# CD630_12280 Peptidase, U32 family in Clostridioides difficile [Q18B88]

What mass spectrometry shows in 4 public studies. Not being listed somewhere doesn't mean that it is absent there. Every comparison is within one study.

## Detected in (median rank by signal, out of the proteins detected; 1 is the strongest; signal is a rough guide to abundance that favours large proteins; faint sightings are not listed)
- cultured cells (Clostridioides difficile with Agathobacter rectalis)  no. 620 of 1700 (1 study)
- cultured cells  no. 670 of 1600 (3 studies, 580 to 680)

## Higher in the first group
- spores vs vegetative cells — spores of Clostridioides difficile 630 vs vegetative cells of Clostridioides difficile 630 grown in culture — 2.4× (n=3)